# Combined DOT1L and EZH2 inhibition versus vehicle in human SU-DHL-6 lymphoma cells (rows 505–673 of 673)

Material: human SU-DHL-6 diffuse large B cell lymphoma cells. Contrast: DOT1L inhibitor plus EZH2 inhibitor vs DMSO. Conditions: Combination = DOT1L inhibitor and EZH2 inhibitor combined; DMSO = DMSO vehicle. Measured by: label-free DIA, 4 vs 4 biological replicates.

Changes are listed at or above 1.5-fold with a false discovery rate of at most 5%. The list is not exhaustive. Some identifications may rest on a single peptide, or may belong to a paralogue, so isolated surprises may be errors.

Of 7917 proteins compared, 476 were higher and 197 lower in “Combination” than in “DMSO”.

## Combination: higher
- CORO2B [Q9UQ03] — 1.7×, 4/4 agree
- TIMM8A [O60220] — 1.7×, 3/3 agree
- GSTM1 [P09488] — 1.7×, 4/4 agree
- IDUA [P35475] — 1.7×, 4/4 agree
- DNAJC1 [Q96KC8] — 1.7×, 4/4 agree
- SIRT5 [Q9NXA8] — 1.7×, 4/4 agree
- ACSL1 [P33121] — 1.7×, 4/4 agree
- ATP2B4 [P23634] — 1.7×, 4/4 agree
- AUTS2 [Q8WXX7] — 1.7×, 4/4 agree
- LHPP [Q9H008] — 1.7×, 4/4 agree
- FGFRL1 [Q8N441] — 1.6×, 4/4 agree
- B4GALT5 [O43286] — 1.6×, 4/4 agree
- ARHGAP6 [O43182] — 1.6×, 4/4 agree
- ELAC1 [Q9H777] — 1.6×, 4/4 agree
- TMC6 [Q7Z403] — 1.6×, 4/4 agree
- TBCEL [Q5QJ74] — 1.6×, 4/4 agree
- NADK2 [Q4G0N4] — 1.6×, 4/4 agree
- IL2RG [P31785] — 1.6×, 4/4 agree
- KIAA1549 [Q9HCM3] — 1.6×, 4/4 agree
- CLEC14A [Q86T13] — 1.6×, 4/4 agree
- CYP51A1 [Q16850] — 1.6×, 4/4 agree
- SNX30 [Q5VWJ9] — 1.6×, 4/4 agree
- GPCPD1 [Q9NPB8] — 1.6×, 4/4 agree
- IFNAR1 [P17181] — 1.6×, 4/4 agree
- RNF24 [Q9Y225] — 1.6×, 4/4 agree
- LMBRD1 [Q9NUN5] — 1.6×, 4/4 agree
- KCNJ2 [P63252] — 1.6×, 4/4 agree
- CALCOCO1 [Q9P1Z2] — 1.6×, 4/4 agree
- CLIP2 [Q9UDT6] — 1.6×, 4/4 agree
- RAB30 [Q15771] — 1.6×, 4/4 agree
- CPS1 [P31327] — 1.6×, 4/4 agree
- HBEGF [Q99075] — 1.6×, 4/4 agree
- FZD2 [Q14332] — 1.6×, 4/4 agree
- ITGA5 [P08648] — 1.6×, 4/4 agree
- SLC38A2 [Q96QD8] — 1.6×, 4/4 agree
- IGSF8 [Q969P0] — 1.6×, 4/4 agree
- PNPLA2 [Q96AD5] — 1.6×, 4/4 agree
- GALNT14 [Q96FL9] — 1.6×, 4/4 agree
- CRKL [P46109] — 1.6×, 4/4 agree
- JUP [P14923] — 1.6×, 4/4 agree
- AGPAT3 [Q9NRZ7] — 1.6×, 4/4 agree
- PEX2 [P28328] — 1.6×, 4/4 agree
- C1orf43 [Q9BWL3] — 1.6×, 4/4 agree
- ARL2BP [Q9Y2Y0] — 1.6×, 4/4 agree
- SLC27A4 [Q6P1M0] — 1.6×, 4/4 agree
- DCBLD2 [Q96PD2] — 1.6×, 4/4 agree
- PTPRS [Q13332] — 1.6×, 4/4 agree
- TGFBR3 [Q03167] — 1.6×, 4/4 agree
- LRP1 [Q07954] — 1.6×, 4/4 agree
- ZBTB12 [Q9Y330] — 1.6×, 4/4 agree
- PNPLA8 [Q9NP80] — 1.6×, 4/4 agree
- ID4 [P47928] — 1.6×, 4/4 agree
- HDHD3 [Q9BSH5] — 1.6×, 4/4 agree
- EPHX1 [P07099] — 1.6×, 4/4 agree
- SC5D [O75845] — 1.6×, 4/4 agree
- ALG11 [Q2TAA5] — 1.6×, 4/4 agree
- LAPTM4A [Q15012] — 1.6×, 4/4 agree
- ILVBL [A1L0T0] — 1.6×, 4/4 agree
- LRP6 [O75581] — 1.6×, 4/4 agree
- USP28 [Q96RU2] — 1.6×, 4/4 agree
- DPY19L3 [Q6ZPD9] — 1.6×, 4/4 agree
- ACYP2 [P14621] — 1.6×, 4/4 agree
- KCTD2 [Q14681] — 1.6×, 4/4 agree
- SSR3 [Q9UNL2] — 1.6×, 4/4 agree
- SDSL [Q96GA7] — 1.6×, 4/4 agree
- ARHGAP26 [Q9UNA1] — 1.6×, 4/4 agree
- ANXA2 [P07355] — 1.6×, 4/4 agree
- CHIC2 [Q9UKJ5] — 1.6×, 4/4 agree
- SMURF2 [Q9HAU4] — 1.6×, 4/4 agree
- ITGB1 [P05556] — 1.6×, 4/4 agree
- IL1RAP [Q9NPH3] — 1.6×, 4/4 agree
- ACP2 [P11117] — 1.6×, 4/4 agree
- MFSD10 [Q14728] — 1.6×, 4/4 agree
- PRDX4 [Q13162] — 1.6×, 4/4 agree
- TXNDC16 [Q9P2K2] — 1.6×, 4/4 agree
- CD99 [P14209] — 1.6×, 4/4 agree
- CBR3 [O75828] — 1.6×, 4/4 agree
- H6PD [O95479] — 1.6×, 4/4 agree
- ST6GAL1 [P15907] — 1.6×, 4/4 agree
- FAM20B [O75063] — 1.6×, 4/4 agree
- FAM234B [A2RU67] — 1.6×, 4/4 agree
- MCUB [Q9NWR8] — 1.6×, 4/4 agree
- TP53INP2 [Q8IXH6] — 1.6×, 4/4 agree
- HSD17B12 [Q53GQ0] — 1.6×, 4/4 agree
- PIGM [Q9H3S5] — 1.6×, 4/4 agree
- UBE2Q2 [Q8WVN8] — 1.6×, 4/4 agree
- FKRP [Q9H9S5] — 1.6×, 4/4 agree
- CLN3 [Q13286] — 1.6×, 4/4 agree
- C19orf12 [Q9NSK7] — 1.6×, 4/4 agree
- TRIM62 [Q9BVG3] — 1.6×, 4/4 agree
- RELL1 [Q8IUW5] — 1.6×, 4/4 agree
- HMGCL [P35914] — 1.6×, 4/4 agree
- HPS1 [Q92902] — 1.6×, 4/4 agree
- STOM [P27105] — 1.6×, 4/4 agree
- ELMOD2 [Q8IZ81] — 1.6×, 4/4 agree
- MOB3A [Q96BX8] — 1.6×, 4/4 agree
- TMEM68 [Q96MH6] — 1.6×, 4/4 agree
- ZNF219 [Q9P2Y4] — 1.6×, 4/4 agree
- POGLUT1 [Q8NBL1] — 1.6×, 4/4 agree
- SLC35E2B [P0CK96] — 1.6×, 4/4 agree
- PDLIM7 [Q9NR12] — 1.5×, 4/4 agree
- RNF146 [Q9NTX7] — 1.5×, 4/4 agree
- EFCAB14 [O75071] — 1.5×, 4/4 agree
- TMEM65 [Q6PI78] — 1.5×, 4/4 agree
- KAT6B [Q8WYB5] — 1.5×, 4/4 agree
- PTTG1IP [P53801] — 1.5×, 4/4 agree
- GPSM1 [Q86YR5] — 1.5×, 4/4 agree
- NUCKS1 [Q9H1E3] — 1.5×, 4/4 agree
- CELSR2 [Q9HCU4] — 1.5×, 4/4 agree
- SLC20A2 [Q08357] — 1.5×, 4/4 agree
- SPPL3 [Q8TCT6] — 1.5×, 4/4 agree
- NAXD [Q8IW45] — 1.5×, 4/4 agree
- ZNF385B [Q569K4] — 1.5×, 4/4 agree
- ORMDL2 [Q53FV1] — 1.5×, 4/4 agree
- DTNB [O60941] — 1.5×, 4/4 agree
- FUT8 [Q9BYC5] — 1.5×, 4/4 agree
- SIGIRR [Q6IA17] — 1.5×, 4/4 agree
- SLCO4A1 [Q96BD0] — 1.5×, 4/4 agree
- UBA52 [P62987] — 1.5×, 4/4 agree
- VAV3 [Q9UKW4] — 1.5×, 4/4 agree
- TRAF3IP3 [Q9Y228] — 1.5×, 4/4 agree
- SIGMAR1 [Q99720] — 1.5×, 4/4 agree
- PCDHGA11 [Q9Y5H2] — 1.5×, 2/2 agree
- SGPL1 [O95470] — 1.5×, 4/4 agree
- CLSTN3 [Q9BQT9] — 1.5×, 4/4 agree
- ASAP1 [Q9ULH1] — 1.5×, 4/4 agree
- MMAB [Q96EY8] — 1.5×, 4/4 agree
- PDP1 [Q9P0J1] — 1.5×, 4/4 agree
- PLSCR3 [Q9NRY6] — 1.5×, 4/4 agree
- SH3PXD2B [A1X283] — 1.5×, 4/4 agree
- TCAF1 [Q9Y4C2] — 1.5×, 4/4 agree
- LPIN2 [Q92539] — 1.5×, 4/4 agree
- SH2D2A [Q9NP31] — 1.5×, 4/4 agree
- XYLB [O75191] — 1.5×, 4/4 agree
- VAPB [O95292] — 1.5×, 4/4 agree
- SLC25A23 [Q9BV35] — 1.5×, 4/4 agree
- ITPRIP [Q8IWB1] — 1.5×, 4/4 agree
- NDUFB6 [O95139] — 1.5×, 4/4 agree
- CHSY1 [Q86X52] — 1.5×, 4/4 agree
- FHL1 [Q13642] — 1.5×, 4/4 agree
- BCAR3 [O75815] — 1.5×, 4/4 agree
- SUN2 [Q9UH99] — 1.5×, 4/4 agree
- ZNF768 [Q9H5H4] — 1.5×, 4/4 agree
- CD46 [P15529] — 1.5×, 4/4 agree
- PPM1L [Q5SGD2] — 1.5×, 4/4 agree
- TRIM4 [Q9C037] — 1.5×, 4/4 agree
- NUDT4 [Q9NZJ9] — 1.5×, 4/4 agree
- ZDHHC17 [Q8IUH5] — 1.5×, 4/4 agree
- GLIPR2 [Q9H4G4] — 1.5×, 4/4 agree
- DHRS7B [Q6IAN0] — 1.5×, 4/4 agree
- ADAM22 [Q9P0K1] — 1.5×, 4/4 agree
- FAM3A [P98173] — 1.5×, 4/4 agree
- DHRS1 [Q96LJ7] — 1.5×, 4/4 agree
- ARSA [P15289] — 1.5×, 4/4 agree
- MMGT1 [Q8N4V1] — 1.5×, 4/4 agree
- ZNF101 [Q8IZC7] — 1.5×, 4/4 agree
- PDGFRA [P16234] — 1.5×, 4/4 agree
- HS1BP3 [Q53T59] — 1.5×, 4/4 agree
- LYPLAL1 [Q5VWZ2] — 1.5×, 4/4 agree
- MAN1B1 [Q9UKM7] — 1.5×, 4/4 agree
- PELI2 [Q9HAT8] — 1.5×, 4/4 agree
- LUM [P51884] — 1.5×, 4/4 agree
- GPRC5B [Q9NZH0] — 1.5×, 4/4 agree
- TJP2 [Q9UDY2] — 1.5×, 4/4 agree
- CSRP2 [Q16527] — 1.5×, 4/4 agree
- BCLAF3 [A2AJT9] — 1.5×, 4/4 agree
- B3GAT3 [O94766] — 1.5×, 4/4 agree
- PTPRF [P10586] — 1.5×, 4/4 agree
- MICAL1 [Q8TDZ2] — 1.5×, 4/4 agree